== Effect of deleting the altRP operon on the proteome of zinc-limited Mycolicibacterium smegmatis ==

A Mycolicibacterium smegmatis mc2155 mutant lacking the altRP operon was compared with the wild type, both grown in Sauton's medium without added zinc (about 100 nM). The operon encodes zinc-independent paralogues of ribosomal proteins that replace zinc-binding versions when zinc is scarce. Whole-cell proteins were measured by spectral counting.

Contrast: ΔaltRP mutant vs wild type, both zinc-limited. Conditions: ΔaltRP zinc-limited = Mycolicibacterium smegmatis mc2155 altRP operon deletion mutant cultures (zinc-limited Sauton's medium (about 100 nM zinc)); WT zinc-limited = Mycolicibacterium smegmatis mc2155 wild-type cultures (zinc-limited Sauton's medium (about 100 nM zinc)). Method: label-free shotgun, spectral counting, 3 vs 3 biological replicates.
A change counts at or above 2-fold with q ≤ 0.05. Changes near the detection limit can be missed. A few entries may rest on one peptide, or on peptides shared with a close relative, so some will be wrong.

Of 6935 proteins tested, 20 were higher and 21 lower in “ΔaltRP zinc-limited” than in “WT zinc-limited”.

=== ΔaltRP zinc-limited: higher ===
- MSMEG_6919 Proline-rich 28 kDa antigen	17-fold, 3/3 agree
- MSMEG_0559 Probable cold shock protein A	11-fold, 3/3 agree
- MSMEG_4196 LppL protein	9.1-fold, 3/3 agree
- tig Trigger factor	5.9-fold, 3/3 agree
- proB Glutamate 5-kinase	5.8-fold, 3/3 agree
- MSMEG_6929 Integral membrane protein MviN, putative	4.9-fold, 3/3 agree
- obg GTPase Obg	3.6-fold, 3/3 agree
- MSMEG_1345	3.2-fold, 3/3 agree
- MSMEG_1365	3-fold, 3/3 agree
- MSMEG_6783 Integral membrane protein	2.5-fold, 3/3 agree
- MSMEG_5790 Uncharacterized protein MSMEG_5790/MSMEI_5637	2-fold, 3/3 agree

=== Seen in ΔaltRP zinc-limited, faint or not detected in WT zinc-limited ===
- MSMEG_0505 Probable sugar ABC transporter, substrate-binding protein, putative	3/3 replicates
- MSMEG_5102 ABC transporter ATP-binding protein	3/3 replicates
- MSMEG_5119	3/3 replicates
- MSMEG_0530 Short chain dehydrogenase	3/3 replicates
- MSMEG_0117 Hydrolase	3/3 replicates
- rpmG1 Large ribosomal subunit protein bL33A	3/3 replicates
- MSMEG_1917 Biotinylated protein TB7.3 homolog	3/3 replicates
- bioD ATP-dependent dethiobiotin synthetase BioD	3/3 replicates
- MSMEG_4183 Phosphoglycolate phosphatase, chromosomal	3/3 replicates

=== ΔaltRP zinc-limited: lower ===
- MSMEG_0538 Regulatory protein, MarR	46-fold, 3/3 agree
- MSMEG_6581 Oxidoreductase, short chain dehydrogenase/reductase family protein	10-fold, 3/3 agree
- MSMEG_0424 Hsp20/alpha crystallin family protein	6.1-fold, 3/3 agree
- MSMEG_1392 Alcohol dehydrogenase, class IV	5.4-fold, 3/3 agree
- MSMEG_5246 NAD(P)H nitroreductase acg	2.7-fold, 3/3 agree
- MSMEG_6059 IrpA	2.5-fold, 3/3 agree
- MSMEG_5732 Monooxygenase	2.3-fold, 3/3 agree
- MSMEG_1514 Luciferase-like domain-containing protein	2.2-fold, 3/3 agree

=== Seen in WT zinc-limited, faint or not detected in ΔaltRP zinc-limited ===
- rpsR1 Small ribosomal subunit protein bS18A	3/3 replicates
- MSMEG_6068	3/3 replicates
- MSMEG_0773 Acetyltransferase	3/3 replicates
- rpsN Small ribosomal subunit protein uS14A	3/3 replicates
- rpmG2 Large ribosomal subunit protein bL33B	3/3 replicates
- MSMEG_0537 DUF5313 domain-containing protein	3/3 replicates
- MSMEG_6343 Phosphoesterase	3/3 replicates
- MSMEG_3944 Two component transcriptional regulatory protein devr	3/3 replicates
- MSMEG_0435 Allophanate hydrolase subunit 2	3/3 replicates
- MSMEG_1061 Phosphohydrolase	3/3 replicates
- MSMEG_2201 ZbpA protein	3/3 replicates
- MSMEG_4261 Cytochrome bc1 complex cytochrome c subunit	3/3 replicates
- MSMEG_4518 Alpha-helical coiled-coil protein	3/3 replicates

Proteins encoded in the deleted operon, including bS18A, uS14A, bL33B and MSMEG_6068, are not detected in the mutant, as the deletion predicts. The mutant has more cold shock protein A, trigger factor, Obg and glutamate 5-kinase, and much less of a MarR-family regulator (MSMEG_0538). Most of these differences are not seen in the complemented strain, which supports a link to the operon rather than to the mutant's background.